**Proteins in extracellular vesicles from the culture medium of BT-549 human breast cancer cells**

BT-549 is a human triple-negative breast carcinoma cell line with a mesenchymal-like, invasive character. Extracellular vesicles, which cells release to carry proteins and nucleic acids to other cells, were isolated with a column-based purification kit from medium conditioned by the cells grown with vesicle-depleted fetal bovine serum. The vesicle proteins were then digested and identified by label-free mass spectrometry.

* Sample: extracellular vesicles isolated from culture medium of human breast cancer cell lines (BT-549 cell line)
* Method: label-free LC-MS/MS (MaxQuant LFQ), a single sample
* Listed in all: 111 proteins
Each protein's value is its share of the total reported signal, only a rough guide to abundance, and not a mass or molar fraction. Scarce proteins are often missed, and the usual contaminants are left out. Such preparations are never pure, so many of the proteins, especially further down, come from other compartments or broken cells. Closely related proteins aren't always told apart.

* ENO1, Alpha-enolase [P06733] [12%, known location: cytoplasm and cell membrane]
* CTSL, Procathepsin L [P07711] [8.1%, known location: lysosome and apical cell membrane]
* CTSB, Cathepsin B [P07858] [6.3%, known location: lysosome and melanosome]
* ANXA5, Annexin A5 [P08758] [5.8%]
* ACTB, Actin, cytoplasmic 1 [P60709] [5.2%, known location: cytoplasm and cytoskeleton]
* GAPDH, Glyceraldehyde-3-phosphate dehydrogenase [P04406] [4.8%, known location: cytoplasm and cytosol]
* SPARC, SPARC [P09486] [3.4%, known location: secreted and extracellular space]
* CALR, Calreticulin [P27797] [3.3%, known location: endoplasmic reticulum and cytoplasm]
* TPI1, Triosephosphate isomerase [P60174] [2.5%, known location: cytoplasm]
* YWHAZ, 14-3-3 protein zeta/delta [P63104] [2.3%, known location: cytoplasm and melanosome]
* PFN1, Profilin-1 [P07737] [2.1%, known location: cytoplasm and cytoskeleton]
* TIMP1, Metalloproteinase inhibitor 1 [P01033] [2.1%, known location: secreted]
* PARK7, Parkinson disease protein 7 [Q99497] [2%, known location: cell membrane and cytoplasm]
* SPON2, Spondin-2 [Q9BUD6] [1.7%, known location: secreted and extracellular space]
* LDHA, L-lactate dehydrogenase A chain [P00338] [1.6%, known location: cytoplasm]
* TMSB4X, Thymosin beta-4 [P62328] [1.1%, known location: cytoplasm and cytoskeleton]
* ALDOA, Fructose-bisphosphate aldolase A [P04075] [1%, known location: cytoplasm and myofibril]
* B2M, Beta-2-microglobulin [P61769] [0.93%, known location: secreted and cell surface]
* COL3A1, Collagen alpha-1(III) chain [P02461] [0.77%, known location: secreted and extracellular space]
* TUBA1B, Tubulin alpha-1B chain [P68363] [0.7%, known location: cytoplasm and cytoskeleton]
* CALU, Calumenin [O43852] [0.69%, known location: endoplasmic reticulum and Golgi]
* LGALS1, Galectin-1 [P09382] [0.68%, known location: secreted and extracellular space]
* CTSA, Lysosomal protective protein [P10619] [0.65%, known location: lysosome]
* PGK1, Phosphoglycerate kinase 1 [P00558] [0.64%, known location: cytoplasm and cytosol]
* CLU, Clusterin [P10909] [0.6%, known location: secreted and cytoplasm]
* HSP90B1, Endoplasmin [P14625] [0.6%, known location: endoplasmic reticulum and sarcoplasmic reticulum lumen]
* P4HB, Protein disulfide-isomerase [P07237] [0.58%, known location: endoplasmic reticulum and melanosome]
* MT2A/MT1X/MT1G, Metallothionein-2 [P02795] [0.57%]
* TXN, Thioredoxin [P10599] [0.56%, known location: nucleus and cytoplasm]
* LOXL2, Lysyl oxidase homolog 2 [Q9Y4K0] [0.56%, known location: secreted and extracellular space]
* LMAN2, Vesicular integral-membrane protein VIP36 [Q12907] [0.46%, known location: endoplasmic reticulum and Golgi]
* PKM, Pyruvate kinase PKM [P14618] [0.45%, known location: cytoplasm and nucleus]
* NPC2, NPC intracellular cholesterol transporter 2 [P61916] [0.42%, known location: secreted and endoplasmic reticulum]
* ARHGDIA, Rho GDP-dissociation inhibitor 1 [P52565] [0.41%, known location: cytoplasm]
* SOD2, Superoxide dismutase [Mn], mitochondrial [P04179] [0.41%, known location: mitochondrion]
* LDHB, L-lactate dehydrogenase B chain [P07195] [0.39%, known location: cytoplasm and mitochondrion]
* YWHAE, 14-3-3 protein epsilon [P62258] [0.38%, known location: nucleus and cytoplasm]
* NPM1, Nucleophosmin [P06748] [0.37%, known location: nucleus and nucleolus]
* HSPA8, Heat shock cognate 71 kDa protein [P11142] [0.36%, known location: cytoplasm and melanosome]
* SOD1, Superoxide dismutase [Cu-Zn] [P00441] [0.36%, known location: cytoplasm and nucleus]
* CSTB, Cystatin-B [P04080] [0.35%, known location: cytoplasm and nucleus]
* PGAM1, Phosphoglycerate mutase 1 [P18669] [0.35%]
* BASP1, Brain acid soluble protein 1 [P80723] [0.33%, known location: cell membrane and cell projection]
* TUBB3, Tubulin beta-3 chain [Q13509] [0.3%, known location: cytoplasm and cytoskeleton]
* CTSZ, Cathepsin Z [Q9UBR2] [0.29%, known location: lysosome]
* TXNDC17, Thioredoxin domain-containing protein 17 [Q9BRA2] [0.28%, known location: cytoplasm]
* FLNA, Filamin-A [P21333] [0.27%, known location: cytoplasm and cell cortex]
* YWHAG, 14-3-3 protein gamma [P61981] [0.26%, known location: cytoplasm and cytosol]
* MVP, Major vault protein [Q14764] [0.25%, known location: cytoplasm and nucleus]
* SDCBP, Syntenin-1 [O00560] [0.23%, known location: cell junction and focal adhesion]
* RCN1, Reticulocalbin-1 [Q15293] [0.23%, known location: endoplasmic reticulum]
* HSPD1, 60 kDa heat shock protein, mitochondrial [P10809] [0.22%, known location: mitochondrion]
* YWHAQ, 14-3-3 protein theta [P27348] [0.22%, known location: cytoplasm]
* SHBG, Sex hormone-binding globulin [P04278] [0.22%, known location: secreted]
* WDR1, WD repeat-containing protein 1 [O75083] [0.21%, known location: cytoplasm and cytoskeleton]
* VCP, Transitional endoplasmic reticulum ATPase [P55072] [0.21%, known location: cytoplasm and cytosol]
* GSTP1, Glutathione S-transferase P [P09211] [0.2%, known location: cytoplasm and mitochondrion]
* FABP1, Fatty acid-binding protein, liver [P07148] [0.2%, known location: cytoplasm]
* PGD, 6-phosphogluconate dehydrogenase, decarboxylating [P52209] [0.2%, known location: cytoplasm]
* CTSD, Cathepsin D [P07339] [0.19%, known location: lysosome and melanosome]
* COL1A2, Collagen alpha-2(I) chain [P08123] [0.19%, known location: secreted and extracellular space]
* HSPA5, Endoplasmic reticulum chaperone BiP [P11021] [0.19%, known location: endoplasmic reticulum and melanosome]
* CLIC1, Chloride intracellular channel protein 1 [O00299] [0.18%, known location: nucleus and cytoplasm]
* COTL1, Coactosin-like protein [Q14019] [0.18%, known location: cytoplasm and cytoskeleton]
* COL5A1, Collagen alpha-1(V) chain [P20908] [0.17%, known location: secreted and extracellular space]
* THBS4, Thrombospondin-4 [P35443] [0.17%, known location: endoplasmic reticulum and sarcoplasmic reticulum]
* PEBP1, Phosphatidylethanolamine-binding protein 1 [P30086] [0.17%, known location: cytoplasm]
* C1S, Complement C1s subcomponent [P09871] [0.16%, known location: secreted and cell surface]
* ACTN4, Alpha-actinin-4 [O43707] [0.16%, known location: nucleus and cytoplasm]
* PPIA, Peptidyl-prolyl cis-trans isomerase A [P62937] [0.15%, known location: cytoplasm and secreted]
* CCN1, CCN family member 1 [O00622] [0.14%, known location: secreted]
* FABP5, Fatty acid-binding protein 5 [Q01469] [0.14%, known location: cytoplasm and nucleus]
* GPI, Glucose-6-phosphate isomerase [P06744] [0.14%, known location: cytoplasm and secreted]
* VNN1, Pantetheinase [O95497] [0.13%, known location: cell membrane]
* PLOD1, Procollagen-lysine,2-oxoglutarate 5-dioxygenase 1 [Q02809] [0.13%, known location: rough endoplasmic reticulum membrane]
* VIM, Vimentin [P08670] [0.13%, known location: cytoplasm and cytoskeleton]
* SH3BGRL3, SH3 domain-binding glutamic acid-rich-like protein 3 [Q9H299] [0.13%, known location: cytoplasm and cytosol]
* ANPEP, Aminopeptidase N [P15144] [0.13%, known location: cell membrane]
* TKT, Transketolase [P29401] [0.13%]
* DDT/DDTL, D-dopachrome decarboxylase [P30046] [0.13%, known location: cytoplasm]
* MYL6, Myosin light polypeptide 6 [P60660] [0.13%]
* S100A9, Protein S100-A9 [P06702] [0.13%, known location: secreted and cytoplasm]
* GNS, N-acetylglucosamine-6-sulfatase [P15586] [0.12%, known location: lysosome]
* HSP90AB1, Heat shock protein HSP 90-beta [P08238] [0.12%, known location: cytoplasm and melanosome]
* COMP, Cartilage oligomeric matrix protein [P49747] [0.12%, known location: secreted and extracellular space]
* PTMS, Parathymosin [P20962] [0.12%]
* EEF1A1P5/EEF1A1/EEF1A2, Putative elongation factor 1-alpha-like 3 [Q5VTE0] [0.12%, known location: cytoplasm]
* GGH, Gamma-glutamyl hydrolase [Q92820] [0.11%, known location: secreted and extracellular space]
* THY1, Thy-1 membrane glycoprotein [P04216] [0.1%, known location: cell membrane]
* HSP90AA1, Heat shock protein HSP 90-alpha [P07900] [0.1%, known location: nucleus and cytoplasm]
* CFL1, Cofilin-1 [P23528] [0.097%, known location: nucleus and cytoplasm]
* RBBP4, Histone-binding protein RBBP4 [Q09028] [0.092%, known location: nucleus and chromosome]
* RGN, Regucalcin [Q15493] [0.091%, known location: cytoplasm]
* ATP5F1B, ATP synthase F(1) complex subunit beta, mitochondrial [P06576] [0.089%, known location: mitochondrion]
* MDH1, Malate dehydrogenase, cytoplasmic [P40925] [0.088%, known location: cytoplasm and cytosol]
* TUBB4B/TUBB4A, Tubulin beta-4B chain [P68371] [0.081%, known location: cytoplasm and cytoskeleton]
* COL6A1, Collagen alpha-1(VI) chain [P12109] [0.079%, known location: secreted and extracellular space]
* PCNA, Proliferating cell nuclear antigen [P12004] [0.079%, known location: nucleus]
* FKBP1A, Peptidyl-prolyl cis-trans isomerase FKBP1A [P62942] [0.079%, known location: cytoplasm and cytosol]
* IGF2R, Cation-independent mannose-6-phosphate receptor [P11717] [0.078%, known location: Golgi and endosome membrane]
* GRHPR, Glyoxylate reductase/hydroxypyruvate reductase [Q9UBQ7] [0.075%]
* FH, Fumarate hydratase, mitochondrial [P07954] [0.073%, known location: mitochondrion and cytoplasm]
* YWHAB, 14-3-3 protein beta/alpha [P31946] [0.071%, known location: cytoplasm and melanosome]
* CANX, Calnexin [P27824] [0.062%, known location: endoplasmic reticulum and mitochondrion]
* GDI2, Rab GDP dissociation inhibitor beta [P50395] [0.057%, known location: cytoplasm and membrane]
* TUBB, Tubulin beta chain [P07437] [0.054%, known location: cytoplasm and cytoskeleton]
* NUDT5, ADP-sugar pyrophosphatase [Q9UKK9] [0.048%, known location: nucleus]
* PGM1, Phosphoglucomutase-1 [P36871] [0.04%, known location: cytoplasm]
* AZGP1, Zinc-alpha-2-glycoprotein [P25311] [0.024%, known location: secreted]
* AHCY, Adenosylhomocysteinase [P23526] [0.022%, known location: cytoplasm and melanosome]
* MIF, Macrophage migration inhibitory factor [P14174] [0.017%, known location: secreted and cytoplasm]

Glycolytic enzymes (ENO1, GAPDH, TPI1, LDHA, ALDOA, PGK1) and the cathepsins L and B rank high, together with annexin A5, actin and 14-3-3 proteins that are common vesicle cargo; further cathepsins (CTSA, CTSZ, CTSD) are present at lower levels. Secreted matrix-related proteins such as SPARC, TIMP1, collagen III and LOXL2 fit the mesenchymal nature of this line. Kit-based isolation from conditioned medium can also co-purify soluble secreted proteins, so not every protein here is necessarily carried inside vesicles. Values are each protein's share of the total measured signal, not absolute amounts.